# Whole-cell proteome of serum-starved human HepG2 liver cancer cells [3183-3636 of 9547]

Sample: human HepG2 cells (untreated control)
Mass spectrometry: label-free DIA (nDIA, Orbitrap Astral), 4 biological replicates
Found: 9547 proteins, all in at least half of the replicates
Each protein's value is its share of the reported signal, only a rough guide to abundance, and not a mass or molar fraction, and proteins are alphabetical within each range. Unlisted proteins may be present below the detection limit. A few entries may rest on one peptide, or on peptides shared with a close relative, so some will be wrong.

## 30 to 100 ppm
AAMDC
AAR2
ABI1
ACOT8
ACP2
ACSL1
ACTBL2
ACTR10
ADAM17
ADD2
AGO1
AGPAT5
AGR3
AJUBA
AK6
AKAP12
AKAP8
ALDH1L1
ANGPTL8
ANKHD1
ANKRD13D
APOOL
ARFGAP3
ARHGEF40
ARHGEF7
ARID1A
ARMC10
ASCC3
ASH2L
ATF1
ATG16L1
ATG4B
ATM
ATP2B4
ATP7A
ATPAF1
AUP1
AURKC
AZGP1
BABAM2
BAG3
BAG4
BAK1
BCKDHA
BCL10
BCL7B
BET1
BET1L
BPTF
BRD3
BROX
C11orf68
C11orf98
CAPN7
CASP6
CASP8
CCDC25
CCDC43
CCDC50
CCDC93
CCNK
CCS
CD151
CDC34
CDH24
CDK7
CDKAL1
CEBPB
CENPC
CFAP298
CHCHD2
CHD1
CHD7
CHID1
CHP1
CHST2
CHUK
CLDN4
CMTM3
CNOT10
CNOT7
COA7
COBLL1
COG1
COG2
COG3
COG4
COG5
COG8
COL18A1
COMMD10
COMMD3
COPS7A
COQ5
CORO7
COX11
CRYL1
CRYZL1
CTU2
CUL7
CYP20A1
CYSTM1
DBR1
DCAF1
DCAF11
DCAF8
DCUN1D1
DCUN1D4
DDX51
DDX55
DENR
DGUOK
DHFR2
DHRS7B
DHX29
DHX37
DHX57
DIDO1
DLGAP4
DLK1
DMAC2L
DMAP1
DNAJC2
DNASE2
DNMT3A
DOHH
DUSP12
ECSIT
EED
ENY2
EPB41
EPB41L5
ERGIC2
EVA1A
EXOC2
EXOC3
EXOC7
FAF1
FAM169A
FAM91A1
FCSK
FECH
FGD1
FHOD1
FN3KRP
FXYD1
G6PC3
GABARAPL2
GALNT1
GATAD2B
GBA1
GCC1
GEMIN8
GGPS1
GINS2
GINS4
GLA
GOLGB1
GOSR1
GPALPP1
GPHN
GPR179
GPR89A/GPR89B
GPX1
GRN
GTF2H4
GTPBP1
GTPBP10
GTPBP6
GUK1
H2AX
H6PD
HABP2
HAX1
HCCS
HDHD3
HERC4
HK1
HMG20A
HNMT
HSD17B2
HSPA12A
IAH1
ICMT
IDH3G
IGSF1
IL1RN
INPP5F
INSR
INTS13
INTS7
ITPR3
JMJD6
KDM2A
KIAA0319L
KIF1C
KIFC1
KNOP1
KPNA4
KRAS
KRT80
LAMTOR4
LCMT1
LGALS8
LIPA
LLPH
LMF2
LRRC1
LSM14A
LSM14B
LYRM7
MACROD1
MAGOH
MAN2B1
MANBA
MAP1B
MBD3
MCOLN3
MCRIP1
MDP1
MEAF6
MEAK7
MECP2
MEN1
MEPCE
METTL13
MFN1
MFN2
MICOS13
MMTAG2
MOCS2
MON2
MORC2
MORF4L1
MRPL34
MRPL48
MRPL57
MRPS24
MRPS30
MT-CO1
MTA1
MTFP1
MTHFS
MYD88
NAGA
NAGLU
NBN
NCDN
NECAP2
NFKB1
NFYC
NLE1
NMNAT1
NPC2
NT5DC1
NUCKS1
NUDT4
NUMB
NUP58
NXN
ORC3
ORM1
OS9
OSBPL8
OXSM
P3H4
PARP4
PATL1
PAWR
PCSK9
PCYT1A
PEX19
PFKFB4
PFKP
PGGT1B
PHF8
PI4K2A
PIGK
PIK3C3
PIK3R4
PIP4K2B
PIP4K2C
PKN1
PLD1
PLPP3
PNKP
POGLUT2
POLR1F
POLR2F
POP1
PPAN
PPFIBP1
PPFIBP2
PPHLN1
PPIC
PPP1R14B
PPP3R1
PPP6R2
PPP6R3
PPWD1
PRKCB
PRKCE
PRNP
PRSS8
PTGR3
PTP4A2
PTPN23
PTPRF
PUDP
PWP1
PYCARD
RAB12
RAB13
RABAC1
RABEP2
RAF1
RAI14
RBM12B
RBM22
RBM26
RBMS1
RBPMS2
RCC1L
RCOR3
RETREG3
RFX1
RIF1
RNF114
RNF20
RNF40
ROCK1
ROMO1
RP2
RPAP3
RPP38
RPS6KB2
RRAGB
RRM2B
S100A16
SAAL1
SARDH
SCAMP4
SCLY
SDAD1
SELENOI
SEPHS2
SEPTIN8
SERPINF1
SFXN4
SGTB
SH3KBP1
SHPK
SIGMAR1
SIN3A
SLC1A4
SLC25A19
SLC33A1
SLC39A14
SLC39A7
SMAP
SMARCC2
SMG1
SMIM20
SNAPIN
SNRNP27
SNX17
SNX27
SNX4
SOS1
SP140L
SPG7
SPPL2A
SREK1
SRP19
STK25
STK38
STUB1
STX4
STX6
SUGP2
SZRD1
TAOK1
TAP2
TAX1BP3
TBC1D15
TBC1D4
TBC1D5
TBL1X
TERF2IP
TFB2M
TFCP2
THYN1
TIMM17B
TIMM8A
TMA16
TMBIM1
TMEM11
TMEM160
TMEM165
TMEM201
TMEM245
TMT1B
TOE1
TOM1
TPMT
TRAF2
TRIM27
TRIP4
TRMT1L
TRMT61A
TRNT1
TRRAP
TTC27
TTC4
TUBGCP3
TXN2
UBE2A
UBE2E2
UBE2G1
UBE3C
UBE4A
UFSP2
UPF2
UQCC5
UQCR10
URB1
USP24
VAMP7
VPS13C
VPS16
VPS18
VPS36
VPS45
VPS52
WAC
WBP2
WDFY1
WDR55
WIPF2
WTAP
XPNPEP3
XRCC4
XXYLT1
XYLB
YIPF3
YTHDC1
YTHDF1
ZC3H7B
ZC3HC1
ZNF512
ZNF593
ZNF622
ZNRD2
ZPR1